Title: Pseudomonas aeruginosa N-acetyltransferase domain-containing protein (PA0115) [Q9I717]

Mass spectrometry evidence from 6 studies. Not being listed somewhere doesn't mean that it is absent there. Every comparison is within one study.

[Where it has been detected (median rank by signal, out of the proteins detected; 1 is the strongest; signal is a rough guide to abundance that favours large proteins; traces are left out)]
cultured cells (Pseudomonas aeruginosa with Pseudomonas phage phiKZ); rank 1300 of 2700 (1 study)
cultured cells; rank 1500 of 3800 (4 studies, 850 to 2200)
cultured cells (Pseudomonas aeruginosa with Pseudomonas phage WCHPA-P1); rank 2300 of 3400 (1 study)